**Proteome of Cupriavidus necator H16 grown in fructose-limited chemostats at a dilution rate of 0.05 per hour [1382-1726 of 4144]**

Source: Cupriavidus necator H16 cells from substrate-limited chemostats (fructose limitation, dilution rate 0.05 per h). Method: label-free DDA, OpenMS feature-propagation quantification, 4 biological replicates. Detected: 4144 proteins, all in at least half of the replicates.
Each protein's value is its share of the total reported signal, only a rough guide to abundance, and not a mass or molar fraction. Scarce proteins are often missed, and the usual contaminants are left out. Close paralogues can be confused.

| rank | gene | protein id | protein | abundance (ppm) |
| --- | --- | --- | --- | --- |
| 1382 | H16_B1652 | Q0K0N7 | 3-hydroxyacyl-CoA dehydrogenase | 100 |
| 1383 | H16_A1211 | Q0KCB9 | Universal stress protein | 100 |
| 1384 | H16_A2783 | Q0K809 | CoA transferase | 100 |
| 1385 | H16_B0078 | Q0K540 | Virulence sensor protein BvgS | 100 |
| 1386 | gmk | Q0KD23 | Guanylate kinase | 100 |
| 1387 | H16_B0174 | Q0K4U9 | Acyl-CoA synthetase | 100 |
| 1388 | gltR1 | Q0KEX3 | Response regulator of C4-dicarboxylate transportsystem | 100 |
| 1389 | H16_A3156 | Q0K6Z0 | CinA family protein | 100 |
| 1390 | H16_A2899 | Q0K7P6 | Nucleoside-diphosphate-sugar epimerase | 100 |
| 1391 | H16_B2468 | Q0JYC4 | DUF6630 domain-containing protein | 100 |
| 1392 | rseA | Q0K8M6 | Anti-sigma factor | 100 |
| 1393 | H16_B0068 | Q0K550 | NADP oxidoreductase | 100 |
| 1394 | ivd1 | Q0KFA2 | Isovaleryl-CoA dehydrogenase, mitochondrial | 100 |
| 1395 | PHG053 | Q7WXR5 | Integrase | 100 |
| 1396 | H16_A1400 | Q0KBT5 | Aldo/keto reductase | 100 |
| 1397 | H16_A1117 | Q0KCL3 | N-acetyltransferase | 100 |
| 1398 | H16_B1128 | Q0K255 | ABC transporter substrate-binding protein | 100 |
| 1399 | H16_B0776 | Q0K356 | Nitrate reductase | 100 |
| 1400 | H16_A3233 | Q0K6R3 | DGQHR domain-containing protein | 100 |
| 1401 | tagH | Q0K7P2 | ABC transporter ATP-binding protein | 100 |
| 1402 | sspB | Q0K6A9 | ClpXP protease specificity-enhancing factor | 99 |
| 1403 | coxS1 | Q0KEI2 | (2Fe-2S)-binding protein | 99 |
| 1404 | srkA | Q0KE89 | Stress response kinase A | 99 |
| 1405 | H16_B1821 | Q0K071 | Probable extra-cytoplasmic solute receptor | 99 |
| 1406 | putA | Q0K5N3 | Bifunctional protein PutA | 99 |
| 1407 | H16_A0004 | Q0KFR5 | site-specific DNA-methyltransferase (adenine-specific) | 99 |
| 1408 | hoxL | P31899 | Hydrogenase expression/formation protein HoxL | 99 |
| 1409 | H16_B0228 | Q0K4P5 | Methyl-accepting chemotaxis protein | 98 |
| 1410 | rimM | Q0KD80 | Ribosome maturation factor RimM | 98 |
| 1411 | H16_A2979 | Q0K7G6 | Enoyl-CoA hydratase/isomerase | 98 |
| 1412 | H16_A1312 | Q0KC19 | Alpha/beta hydrolase | 98 |
| 1413 | H16_A0994 | Q0KCY4 | DUF342 domain-containing protein | 98 |
| 1414 | abmE | Q0K8X7 | Putative translation initiation inhibitor, yjgH family | 97 |
| 1415 | H16_A2782 | Q0K810 | Predicted flavin-nucleotide-binding protein related to pyridoxine 5'-phosphate oxidase | 97 |
| 1416 | gspE | Q0K5W8 | Type II secretion system protein E | 97 |
| 1417 | H16_B1404 | Q0K1D1 | Cupin domain-containing protein | 97 |
| 1418 | thiO | Q0KF33 | D-amino-acid oxidase | 97 |
| 1419 | fabZ | Q0KA27 | 3-hydroxyacyl-[acyl-carrier-protein] dehydratase FabZ | 97 |
| 1420 | H16_A2119 | Q0K9V3 | Acyl-CoA-binding protein | 97 |
| 1421 | cbbZP | P40853 | Phosphoglycolate phosphatase, plasmid | 97 |
| 1422 | H16_A1532 | Q0KBF7 | PaaI family thioesterase | 97 |
| 1423 | H16_A3673 | Q0K5J1 | Delta(1)-pyrroline-2-carboxylate reductase family protein | 97 |
| 1424 | H16_A0141 | Q0KFC8 | Hypothetical membrane associated protein | 97 |
| 1425 | metB | Q0K8I3 | O-succinylhomoserine sulfhydrylase | 96 |
| 1426 | H16_A2386 | Q0K940 | CoA transferase | 96 |
| 1427 | H16_A3652 | Q0K5L2 | ABC transporter ATP-binding protein | 96 |
| 1428 | acrA5 | Q0K7S0 | Cation/multidrug efflux system, mebrane-fusion component | 96 |
| 1429 | H16_B0106 | Q0K512 | Uncharacterized protein | 96 |
| 1430 | H16_A2657 | Q0K8D4 | Alanyl-tRNA editing protein | 96 |
| 1431 | H16_A1396 | Q0KBT9 | Probable extra-cytoplasmic solute receptor | 96 |
| 1432 | H16_A2301 | Q0K9C4 | DUF1177 domain-containing protein | 95 |
| 1433 | folA2 | Q0K888 | Dihydrofolate reductase | 95 |
| 1434 | H16_A0762 | Q0KDL1 | ABC-type transporter, ATPase component | 95 |
| 1435 | H16_A0766 | Q0KDK8 | DUF1653 domain-containing protein | 95 |
| 1436 | catB1 | Q7WWT7 | Muconate cycloisomerase | 95 |
| 1437 | recN | Q0KCJ9 | DNA repair protein RecN | 95 |
| 1438 | hemK1 | Q0K7E3 | Class I SAM-dependent methyltransferase | 95 |
| 1439 | H16_A0939 | Q0KD36 | Pirin family protein | 95 |
| 1440 | pncB | Q0K8J9 | Nicotinate phosphoribosyltransferase | 94 |
| 1441 | H16_B1925 | Q0JZW7 | Translation initiation factor 1 | 94 |
| 1442 | H16_A0637 | Q0KDY6 | Hemerythrin domain-containing protein | 94 |
| 1443 | prmA | Q0K6X3 | Ribosomal protein L11 methyltransferase | 94 |
| 1444 | H16_B0764 | Q0K363 | Glutathione S-transferase | 94 |
| 1445 | H16_A2118 | Q0K9V4 | O-Sialoglycoprotein endopeptidase | 94 |
| 1446 | H16_B0320 | Q0K4F4 | DeoR/GlpR transcriptional regulator | 94 |
| 1447 | H16_B2076 | Q0JZG6 | DUF3300 domain-containing protein | 94 |
| 1448 | H16_B1381 | Q0K1F4 | Uncharacterized protein | 93 |
| 1449 | rimO | Q0KBP2 | Ribosomal protein uS12 methylthiotransferase RimO | 93 |
| 1450 | H16_A2572 | Q0K8L6 | Large ribosomal RNA subunit accumulation protein YceD | 93 |
| 1451 | H16_A1183 | Q0KCE7 | Predicted proteasome-type protease | 93 |
| 1452 | coxR | Q0KEI5 | MoxR family ATPase | 93 |
| 1453 | rdgC | Q0K6V7 | Recombination-associated protein RdgC | 93 |
| 1454 | H16_A2508 | Q0K8S5 | Glycerol-3-phosphate dehydrogenase | 93 |
| 1455 | H16_A1944 | Q0KAC6 | Uncharacterized protein | 93 |
| 1456 | H16_A1515 | Q0KBH4 | BolA family transcriptional regulator | 93 |
| 1457 | H16_B0757 | Q0K370 | Dioxygenase related to 2-nitropropane dioxygenase | 92 |
| 1458 | H16_A0360 | Q0KER0 | Response regulator with putative antiterminator output | 92 |
| 1459 | moaC | Q0KE68 | Cyclic pyranopterin monophosphate synthase | 92 |
| 1460 | H16_B1826 | Q0K066 | Acyl-CoA dehydrogenase | 92 |
| 1461 | H16_B2427 | Q0JYG5 | Uncharacterized protein | 92 |
| 1462 | H16_B0438 | Q0K438 | Universal stress protein | 92 |
| 1463 | H16_B0069 | Q0K549 | Acetyltransferase | 92 |
| 1464 | H16_B2078 | Q0JZG4 | Transposase or inactivated derivative | 92 |
| 1465 | H16_A0972 | Q0KD06 | NAD(P)/FAD-dependent oxidoreductase | 92 |
| 1466 | napB | P39186 | Periplasmic nitrate reductase, electron transfer subunit | 91 |
| 1467 | rfaF2 | Q0KD70 | Lipopolysaccharide heptosyltransferase 1 | 91 |
| 1468 | H16_A2188 | Q0K9N6 | Hypothetical periplasmic protein | 91 |
| 1469 | rlmJ | Q0KBK7 | Ribosomal RNA large subunit methyltransferase J | 91 |
| 1470 | H16_A2891 | Q0K7Q4 | NAD(P)/FAD-dependent oxidoreductase | 91 |
| 1471 | H16_A2902 | Q0K7P3 | Methyltransferase FkbM domain-containing protein | 91 |
| 1472 | ilvA | Q0KEJ4 | L-threonine dehydratase | 91 |
| 1473 | H16_B0314 | Q0K4G0 | Transcriptional regulator, GntR-family | 91 |
| 1474 | H16_A0777 | Q0KDJ7 | DUF1854 domain-containing protein | 91 |
| 1475 | H16_B1722 | Q0K0G7 | Transcriptional regulator | 90 |
| 1476 | pdxA2 | Q0K4Q7 | 4-Hydroxythreonine-4-phosphate dehydrogenase | 90 |
| 1477 | H16_B1710 | Q0K0H9 | PAS sensor domain-containing protein | 90 |
| 1478 | H16_A0868 | Q0KDA6 | Acetyl-CoA acetyltransferase | 90 |
| 1479 | hypX | Q79IP8 | Hydrogenase maturation protein | 90 |
| 1480 | H16_A0467 | Q0KEF4 | Thiamine pyrimidine synthase | 90 |
| 1481 | H16_B1030 | Q0K2F3 | Probable extra-cytoplasmic solute receptor | 90 |
| 1482 | flgK | Q0K4K3 | Flagellar hook-associated protein 1 | 90 |
| 1483 | phcB | Q0K726 | SAM-dependent methyltransferase | 89 |
| 1484 | cheV | Q0JZ02 | Chemotaxis signal transduction protein CheV | 89 |
| 1485 | coxF | Q0KEI8 | Xanthine and CO dehydrogenase, maturation factor | 89 |
| 1486 | H16_A1269 | Q0KC62 | RNA-binding protein | 89 |
| 1487 | thiF | Q0KEU0 | Molybdopterin-synthase adenylyltransferase | 89 |
| 1488 | H16_B1580 | Q0K0V7 | HTH-type transcriptional regulator MetR | 89 |
| 1489 | H16_A3525 | Q0K5Y7 | DUF1835 domain-containing protein | 89 |
| 1490 | H16_B0522 | Q0K3V5 | Glutathione S-transferase | 89 |
| 1491 | dnaE2 | Q0K2C1 | Error-prone DNA polymerase | 89 |
| 1492 | H16_A3627 | Q0K5N7 | Putative glutamate--cysteine ligase 2 | 89 |
| 1493 | glcD3 | Q0KBU8 | FAD-binding oxidoreductase | 88 |
| 1494 | metN | Q0KDG3 | Methionine import ATP-binding protein MetN | 88 |
| 1495 | dnaA | Q0KFR8 | Chromosomal replication initiator protein DnaA | 88 |
| 1496 | H16_A1091 | Q0KCN9 | Acyl-CoA dehydrogenase | 88 |
| 1497 | H16_B0364 | Q0K4B0 | 2-Nitropropane dioxygenase | 88 |
| 1498 | H16_A0303 | Q0KEW7 | UPF0250 protein H16_A0303 | 88 |
| 1499 | folP | Q0K8Y6 | Dihydropteroate synthase | 88 |
| 1500 | prpD2 | Q0K3E6 | 2-Methylcitrate dehydratase | 88 |
| 1501 | cbbZC | P40852 | Phosphoglycolate phosphatase, chromosomal | 88 |
| 1502 | H16_B1340 | Q0K1J4 | NADPH:quinone reductase or related Zn-dependent oxidoreductase | 88 |
| 1503 | phaB3 | Q0K9Q3 | Acetoacetyl-CoA reductase | 88 |
| 1504 | H16_A2503 | Q0K8T0 | ABC transporter ATP-binding protein | 87 |
| 1505 | H16_B1202 | Q0K1Y1 | Aldo/keto oxidoreductase | 87 |
| 1506 | H16_A0916 | Q0KD59 | Probable transcriptional regulatory protein H16_A0916 | 87 |
| 1507 | H16_B1250 | Q0K1T4 | 5-carboxymethyl-2-hydroxymuconate isomerase | 87 |
| 1508 | H16_A2860 | Q0K7T4 | Acetoacetate--CoA ligase | 87 |
| 1509 | H16_A1135 | Q0KCJ5 | RNA-binding S4 domain-containing protein | 87 |
| 1510 | H16_B0159 | Q0K4W4 | Probable periplasmic serine endoprotease DegP-like | 87 |
| 1511 | rph | Q0KD27 | Ribonuclease PH | 87 |
| 1512 | H16_A2504 | Q0K8S9 | DeoR/GlpR transcriptional regulator | 87 |
| 1513 | dnaB | Q0K9E9 | Replicative DNA helicase | 87 |
| 1514 | thiG | Q0KF31 | Thiazole synthase | 87 |
| 1515 | H16_A0083 | Q0KFI6 | Porin | 86 |
| 1516 | H16_A0507 | Q0KEB4 | Nucleoside-diphosphate-sugar pyrophosphorylase | 86 |
| 1517 | H16_A3005 | Q0K7E0 | Alpha/beta hydrolase | 86 |
| 1518 | cobT | Q0K7H7 | Nicotinate-nucleotide--dimethylbenzimidazole phosphoribosyltransferase | 86 |
| 1519 | H16_B1754 | Q0K0D8 | Probable extra-cytoplasmic solute receptor | 86 |
| 1520 | plsX | Q0K8L8 | Phosphate acyltransferase | 86 |
| 1521 | H16_A1320 | Q0KC11 | FadR family transcriptional regulator | 86 |
| 1522 | pyc | Q0KC80 | Pyruvate carboxylase | 86 |
| 1523 | H16_A0242 | Q0KF27 | PGDYG protein | 86 |
| 1524 | pdxA | Q0KEA8 | 4-hydroxythreonine-4-phosphate dehydrogenase | 86 |
| 1525 | pepP | Q0K2R0 | Aminopeptidase P ( Xaa-Pro aminopeptidase) | 86 |
| 1526 | H16_A1346 | Q0KBY6 | MerR family transcriptional regulator | 86 |
| 1527 | acrA6 | Q0K6E5 | Cation/multidrug efflux system, mebrane-fusion component | 86 |
| 1528 | rseP | Q0KA23 | Zinc metalloprotease | 86 |
| 1529 | H16_A2157 | Q0K9R7 | DUF5666 domain-containing protein | 85 |
| 1530 | H16_B0389 | Q0K486 | Enoyl-CoA hydratase | 85 |
| 1531 | mmsA3 | Q0K1Z2 | methylmalonate-semialdehyde dehydrogenase (CoA acylating) | 85 |
| 1532 | H16_A2491 | Q0K8U2 | GmrSD restriction endonucleases N-terminal domain-containing protein | 85 |
| 1533 | rsmD | Q0KEQ4 | Methyltransferase | 85 |
| 1534 | H16_A2512 | Q0K8S1 | Uncharacterized protein | 85 |
| 1535 | acoA | P27745 | Acetoin:2,6-dichlorophenolindophenol oxidoreductase subunit alpha | 85 |
| 1536 | H16_B1145 | Q0K238 | Uncharacterized protein | 85 |
| 1537 | ldhA | Q0KEE3 | Dehydrogenase related to lactate dehydrogenases | 85 |
| 1538 | spoT2 | Q0KBZ4 | GTP pyrophosphokinase | 85 |
| 1539 | pilI | Q0KDN5 | Chemotaxis protein CheW | 85 |
| 1540 | H16_B0580 | Q0K3P7 | Acyl-CoA dehydrogenase | 85 |
| 1541 | H16_A3149 | Q0K6Z7 | Ribosomal RNA small subunit methyltransferase E | 84 |
| 1542 | rplB | Q0K622 | Large ribosomal subunit protein uL2 | 84 |
| 1543 | H16_A0950 | Q0KD26 | Serine/threonine-protein phosphatase | 84 |
| 1544 | H16_A3349 | Q0K6F3 | Uncharacterized protein | 84 |
| 1545 | H16_B0591 | Q0K3N6 | Acetyl-CoA synthetase | 84 |
| 1546 | H16_A2337 | Q0K988 | Competence/damage-inducible protein A | 84 |
| 1547 | crp1 | Q0KEY6 | Crp/Fnr family transcriptional regulator | 84 |
| 1548 | H16_A3626 | Q0K5N8 | YMGG-like Gly-zipper domain-containing protein | 84 |
| 1549 | H16_A3567 | Q0K5U6 | Conserved hypothetical secreted protein | 83 |
| 1550 | bolA | Q0K684 | BolA family transcriptional regulator | 83 |
| 1551 | H16_A0160 | Q0KFA9 | Cell division protein ftsN | 83 |
| 1552 | abmA | Q0K8X1 | 2-Aminobenzoyl-CoA monooxygenase/reductase | 83 |
| 1553 | H16_A1465 | Q0KBM1 | Acetylornithine deacetylase/Succinyl-diaminopimelate desuccinylase or related deacylase | 83 |
| 1554 | era | Q0K8N4 | GTPase Era | 83 |
| 1555 | livK3 | Q0JZN4 | ABC-type transporter, periplasmic component: HAAT family | 83 |
| 1556 | coq7 | Q0K6L4 | 3-demethoxyubiquinol 3-hydroxylase | 83 |
| 1557 | H16_A2574 | Q0K8L4 | Predicted methyltransferase | 83 |
| 1558 | prfA | Q0K6G2 | Peptide chain release factor 1 | 82 |
| 1559 | glcD1 | Q0K752 | FAD-binding protein | 82 |
| 1560 | trpF | Q0K8H4 | N-(5'-phosphoribosyl)anthranilate isomerase | 82 |
| 1561 | H16_A3406 | Q0K697 | Diadenosine tetraphosphate (Ap4A) hydrolase or other HIT family hydrolase | 82 |
| 1562 | H16_A3007 | Q0K7D9 | Peptidase | 82 |
| 1563 | asmT | Q0KEW6 | Class I SAM-dependent rRNA methyltransferase | 82 |
| 1564 | sbcD | Q0K4S8 | Nuclease SbcCD subunit D | 82 |
| 1565 | H16_A3133 | Q0K713 | Class I SAM-dependent RNA methyltransferase | 82 |
| 1566 | H16_A1201 | Q0KCC9 | Putative translation factor (SUA5) | 82 |
| 1567 | H16_B2180 | Q0JZ62 | Uncharacterized protein | 82 |
| 1568 | H16_B0424 | Q0K452 | Predicted lactoylglutathione lyase | 81 |
| 1569 | trmL | Q0KET2 | tRNA (cytidine(34)-2'-O)-methyltransferase | 81 |
| 1570 | H16_B1328 | Q0K1K6 | Helix-turn-helix domain-containing protein | 81 |
| 1571 | PHG264 | Q7WX78 | Hemerythrin domain-containing protein | 81 |
| 1572 | H16_B1968 | Q0JZS4 | BLUF domain-containing protein | 81 |
| 1573 | H16_B1130 | Q0K253 | FAD dependent oxidoreductase | 81 |
| 1574 | H16_A0228 | Q0KF41 | Lauroyl acyltransferase | 81 |
| 1575 | H16_A1213 | Q0KCB7 | DUF465 domain-containing protein | 81 |
| 1576 | H16_B1545 | Q0K0Z2 | MBL fold metallo-hydrolase | 81 |
| 1577 | H16_A1530 | Q0KBF9 | Acyl-CoA dehydrogenase | 81 |
| 1578 | smpB | Q0KA36 | SsrA-binding protein | 80 |
| 1579 | cheW3 | Q0K4P2 | Chemotaxis protein CheW | 80 |
| 1580 | lipA | Q0KFE6 | Lipoyl synthase | 80 |
| 1581 | H16_B1692 | Q0K0J7 | Aminotransferase class III-fold pyridoxal phosphate-dependent enzyme | 80 |
| 1582 | H16_A0680 | Q0KDU3 | Nucleoside 2-deoxyribosyltransferase | 80 |
| 1583 | btuB | Q0K7H3 | Outer membrane cobalamin receptor, TonB dependent(BtuB) | 80 |
| 1584 | H16_A2715 | Q0K877 | Transcriptional regulator, LysR-family | 80 |
| 1585 | H16_A2075 | Q0K9Z6 | Probable extra-cytoplasmic solute receptor | 80 |
| 1586 | panB | Q0K762 | 3-methyl-2-oxobutanoate hydroxymethyltransferase | 80 |
| 1587 | H16_B2125 | Q0JZB7 | Probable extra-cytoplasmic solute receptor | 79 |
| 1588 | gspD | Q0K5W9 | General secretion pathway protein D | 79 |
| 1589 | H16_A1623 | Q0KB66 | Molecular chaperone | 79 |
| 1590 | H16_A2988 | Q0K7F7 | DUF2486 family protein | 79 |
| 1591 | H16_A3596 | Q0K5R7 | LysR family transcriptional regulator | 79 |
| 1592 | H16_B0686 | Q0K3E1 | LysR family transcriptional regulator | 79 |
| 1593 | H16_A2421 | Q0K908 | LysR family transcriptional regulator | 79 |
| 1594 | H16_A3332 | Q0K6H0 | FAD-binding Monooxygenase | 79 |
| 1595 | H16_B2116 | Q0JZC6 | Probable extra-cytoplasmic solute receptor | 78 |
| 1596 | acrA7 | Q0K5F0 | Cation/multidrug efflux system, mebrane-fusion component | 78 |
| 1597 | H16_B2412 | Q0JYI0 | Zf-HC2 domain-containing protein | 78 |
| 1598 | ogt | Q0JY42 | Methylated-DNA--protein-cysteine methyltransferase | 78 |
| 1599 | H16_A2691 | Q0K8A1 | DUF4399 domain-containing protein | 78 |
| 1600 | H16_B2394 | Q0JYJ8 | Hypothetical membrane associated protein | 78 |
| 1601 | H16_A3151 | Q0K6Z5 | Barstar (barnase inhibitor) domain-containing protein | 78 |
| 1602 | H16_A0555 | Q0KE67 | Zinc metalloprotease | 78 |
| 1603 | arsC1 | Q0KA03 | ArsC family reductase | 78 |
| 1604 | H16_A0671 | Q0KDV2 | DUF3141 domain-containing protein | 78 |
| 1605 | H16_B0193 | Q0K4T0 | Sigma-54-dependent Fis family transcriptional regulator | 78 |
| 1606 | H16_A0874 | Q0KDA0 | SDR family oxidoreductase | 78 |
| 1607 | uvrA2 | Q0K0W6 | UvrABC system protein A | 78 |
| 1608 | H16_A0164 | Q0KFA5 | MBL fold metallo-hydrolase | 78 |
| 1609 | grxC | Q0KET6 | Glutaredoxin | 78 |
| 1610 | PHG338 | Q7WX04 | Chromosome partition protein Smc | 77 |
| 1611 | rfbB | Q0K7N6 | dTDP-glucose 4,6-dehydratase | 77 |
| 1612 | H16_B0768 | Q0K359 | DNA-directed DNA polymerase | 77 |
| 1613 | rpe2 | Q04539 | Ribulose-phosphate 3-epimerase 2 | 77 |
| 1614 | eutC | Q0K521 | Ethanolamine ammonia-lyase small subunit | 77 |
| 1615 | lpxB | Q0KA29 | Lipid-A-disaccharide synthase | 77 |
| 1616 | H16_B1338 | Q0K1J6 | Nuclear transport factor 2 family protein | 77 |
| 1617 | H16_A3603 | Q0K5R0 | Metalloprotease | 77 |
| 1618 | H16_B0983 | Q0K2K0 | Probable extra-cytoplasmic solute receptor | 77 |
| 1619 | H16_B0322 | Q0K4F2 | Aldehyde dehydrogenase (NADP(+)) | 77 |
| 1620 | H16_B0098 | Q0K520 | YbaK/EbsC family protein | 77 |
| 1621 | H16_A0689 | Q0KDT4 | Ornithine cyclodeaminase | 77 |
| 1622 | H16_A1669 | Q0KB23 | Hydrolase | 77 |
| 1623 | H16_A1670 | Q0KB22 | DNA helicase | 77 |
| 1624 | H16_B1091 | Q0K292 | UPF0502 protein H16_B1091 | 77 |
| 1625 | H16_B1681 | Q0K0K8 | N-acetyltransferase | 76 |
| 1626 | oxyR | Q0K736 | LysR family transcriptional regulator | 76 |
| 1627 | H16_A3045 | Q0K7A1 | Bifunctional riboflavin kinase/FMN adenylyltransferase | 76 |
| 1628 | H16_A3551 | Q0K5W1 | Methylmalonyl CoA epimerase | 76 |
| 1629 | fliA | Q0K4L7 | RNA polymerase sigma factor FliA | 76 |
| 1630 | H16_A1239 | Q0KC92 | 3-Hydroxyisobutyrate dehydrogenase | 76 |
| 1631 | H16_B0589 | Q0K3N8 | Acetolactate synthase large subunit | 76 |
| 1632 | cheB | Q0K4N0 | Protein-glutamate methylesterase/protein-glutamine glutaminase | 76 |
| 1633 | bfr2 | Q0KEU2 | Bacterioferritin | 76 |
| 1634 | H16_B1862 | Q0K030 | Rhodanese-related sulfurtransferase | 75 |
| 1635 | lpxD | Q0KA26 | UDP-3-O-acylglucosamine N-acyltransferase | 75 |
| 1636 | fdsR | Q0KDY4 | LysR family transcriptional regulator | 75 |
| 1637 | glxR | Q0K5R3 | 2-hydroxy-3-oxopropionate reductase | 75 |
| 1638 | H16_A1232 | Q0KC99 | IclR family transcriptional regulator | 75 |
| 1639 | mscL | Q0K6A4 | Large-conductance mechanosensitive channel | 75 |
| 1640 | H16_A0586 | Q0KE37 | Response regulator | 75 |
| 1641 | H16_A2857 | Q0K7T7 | Aminotransferase | 75 |
| 1642 | H16_A0958 | Q0KD19 | Uncharacterized protein | 75 |
| 1643 | pilZ | Q0KBB8 | Pilus assembly protein | 75 |
| 1644 | H16_A3548 | Q0K5W4 | HD domain-containing protein | 75 |
| 1645 | H16_A2513 | Q0K8S0 | Hypothetical membrane associated protein | 75 |
| 1646 | czcC1 | Q0K9N9 | Cobalt-zinc-cadmium resistance outer membrane porin | 75 |
| 1647 | tsaD | Q0K862 | tRNA N6-adenosine threonylcarbamoyltransferase | 74 |
| 1648 | tyrA | Q0KDI0 | prephenate dehydrogenase | 74 |
| 1649 | dnaG | Q0K866 | DNA primase | 74 |
| 1650 | H16_A0092 | Q0KFH7 | Succinylglutamate desuccinylase | 74 |
| 1651 | thiL | Q0K6Z2 | Thiamine-monophosphate kinase | 74 |
| 1652 | accC1 | Q0KF85 | Acetyl/propionyl/methylcrotonyl-CoA carboxylase subunit alpha | 74 |
| 1653 | rbfA | Q0K9C0 | Ribosome-binding factor A | 74 |
| 1654 | rsuA1 | Q0KA13 | Dual-specificity RNA pseudouridine synthase RluF | 74 |
| 1655 | porG | Q0K5W5 | Indolepyruvate ferredoxin oxidoreductase family protein | 74 |
| 1656 | hisI | Q0K694 | Phosphoribosyl-AMP cyclohydrolase | 74 |
| 1657 | hpnH | Q0JZ72 | Adenosyl-hopene transferase HpnH | 74 |
| 1658 | H16_A1466 | Q0KBM0 | Squalene/phytoene synthase | 73 |
| 1659 | H16_B2354 | Q0JYN8 | histidine kinase | 73 |
| 1660 | dppA2 | Q0K920 | ABC transporter substrate-binding protein | 73 |
| 1661 | H16_A2352 | Q0K974 | NAD(P)-dependent oxidoreductase | 73 |
| 1662 | H16_A2178 | Q0K9P6 | Arsenate reductase ArsC | 73 |
| 1663 | dppD2 | Q0K923 | ABC-type transporter, duplicated ATPase domains:PepT family | 73 |
| 1664 | nagM1 | Q7WWT9 | Putative NagM-like protein | 73 |
| 1665 | infA2 | Q0K640 | Translation initiation factor IF-1 2 | 73 |
| 1666 | H16_A0591 | Q0KE32 | methylated-DNA--[protein]-cysteine S-methyltransferase | 72 |
| 1667 | H16_A3148 | Q0K6Z8 | VOC family protein | 72 |
| 1668 | H16_A2287 | Q0K9D8 | Uncharacterized protein | 72 |
| 1669 | murI | Q0K8Q5 | Glutamate racemase | 72 |
| 1670 | H16_A2252 | Q0K9H2 | Acyl-CoA synthetase | 72 |
| 1671 | H16_A2779 | Q0K813 | Probable extra-cytoplasmic solute receptor | 72 |
| 1672 | H16_B0085 | Q0K533 | Ferrous iron transport protein A | 72 |
| 1673 | trhO | Q0KD76 | tRNA uridine(34) hydroxylase | 71 |
| 1674 | H16_A0475 | Q0KEE6 | ABC-type transporter, ATPase component: PAAT family | 71 |
| 1675 | ppk2 | Q0KCB8 | ADP/GDP-polyphosphate phosphotransferase | 71 |
| 1676 | H16_A0188 | Q0KF81 | Thioesterase | 71 |
| 1677 | H16_A0943 | Q0KD32 | Quaternary amine transport ATP-binding protein | 71 |
| 1678 | H16_A1749 | Q0KAV5 | Ferritin-like domain-containing protein | 71 |
| 1679 | galM | Q0K7T1 | Aldose 1-epimerase | 71 |
| 1680 | H16_B1197 | Q0K1Y6 | Alkyldihydroxyacetonephosphate synthase | 71 |
| 1681 | H16_A1552 | Q0KBD7 | O-acetyl-ADP-ribose deacetylase | 71 |
| 1682 | H16_A3546 | Q0K5W6 | NYN domain-containing protein | 71 |
| 1683 | H16_B0316 | Q0K4F8 | Uncharacterized protein | 71 |
| 1684 | cysB | Q0K9I8 | CysB family HTH-type transcriptional regulator | 71 |
| 1685 | gdhA2 | Q0JZU7 | Glutamate dehydrogenase | 71 |
| 1686 | ntrB | Q0K992 | Sensory histidine kinase/phosphatase NtrB | 71 |
| 1687 | livF1 | Q0K8G7 | ABC transporter ATP-binding protein | 71 |
| 1688 | H16_A1970 | Q0KAA0 | TetR/AcrR family transcriptional regulator | 71 |
| 1689 | hyi2 | Q0K5R4 | Hydroxypyruvate isomerase | 71 |
| 1690 | codA | Q0K0U6 | Cytosine deaminase | 70 |
| 1691 | H16_B2553 | Q0JY39 | PHA-granule associated protein 4 | 70 |
| 1692 | H16_A3213 | Q0K6T3 | Aminoglycoside phosphotransferase domain-containing protein | 70 |
| 1693 | H16_B1159 | Q0K224 | Transcriptional regulator | 70 |
| 1694 | ubiD | Q0K7T5 | 3-octaprenyl-4-hydroxybenzoate carboxy-lyase | 70 |
| 1695 | H16_B2205 | Q0JZ37 | Cold shock-like protein CspA | 70 |
| 1696 | moaD | Q0K9G1 | Molybdopterin synthase sulfur carrier subunit | 70 |
| 1697 | phnW | Q0JZT9 | 2-aminoethylphosphonate--pyruvate transaminase | 70 |
| 1698 | H16_B0927 | Q0K2Q6 | DUF1254 domain-containing protein | 70 |
| 1699 | H16_A3576 | Q0K5T7 | C-type cytochrome | 70 |
| 1700 | folA1 | Q0KAM8 | Dihydrofolate reductase | 70 |
| 1701 | H16_B0222 | Q0K4Q1 | Transcriptional regulator | 70 |
| 1702 | H16_A1805 | Q0KAR1 | Putative translation initiation inhibitor,yjgFfamily | 69 |
| 1703 | H16_A2104 | Q0K9W8 | Probable ATP-binding protein YheS | 69 |
| 1704 | nasD | Q0K353 | Nitrite reductase large subunit | 69 |
| 1705 | sixA | Q0K8Z8 | Histidine phosphatase family protein | 69 |
| 1706 | H16_A2122 | Q0K9V0 | Arylesterase protein | 69 |
| 1707 | H16_B0760 | Q0K367 | Fructose-2,6-bisphosphatase | 69 |
| 1708 | PHG124 | Q7WXK0 | Siderophore biosynthesis protein | 69 |
| 1709 | H16_A0301 | Q0KEW9 | Alpha/beta hydrolase | 69 |
| 1710 | arcB | Q0KBU1 | Ornithine cyclodeaminase | 69 |
| 1711 | H16_B1899 | Q0JZZ3 | GNAT family N-acetyltransferase | 68 |
| 1712 | H16_B2441 | Q0JYF1 | Probable extra-cytoplasmic solute receptor | 68 |
| 1713 | mmsA1 | Q0KEZ7 | methylmalonate-semialdehyde dehydrogenase (CoA acylating) | 68 |
| 1714 | H16_B2176 | Q0JZ66 | Predicted transmembrane exporter protein | 68 |
| 1715 | hpd | Q0K2A0 | 4-hydroxyphenylpyruvate dioxygenase | 68 |
| 1716 | bioB | Q0KF86 | Biotin synthase | 68 |
| 1717 | selB | Q0K2N6 | Selenocysteine-specific elongation factor | 68 |
| 1718 | H16_A1020 | Q0KCV9 | LysR family transcriptional regulator | 68 |
| 1719 | H16_B2397 | Q0JYJ5 | Acetyltransferase | 68 |
| 1720 | fruA | Q0KEU6 | PTS sugar transporter subunit IIA | 67 |
| 1721 | H16_B2457 | Q0JYD5 | (S)-ureidoglycine aminohydrolase | 67 |
| 1722 | H16_A1534 | Q0KBF5 | Ribulose-5-phosphate 4-epimerase or aldolase | 67 |
| 1723 | H16_B0191 | Q0K4T2 | Conserved hypothetical membrane associated protein | 67 |
| 1724 | H16_A3210 | Q0K6T6 | Uncharacterized protein | 67 |
| 1725 | PHG120 | Q7WXK4 | Putative aldolase | 67 |
| 1726 | cysA | Q0K9I7 | ABC-type transporter, ATPase component: SulT family | 67 |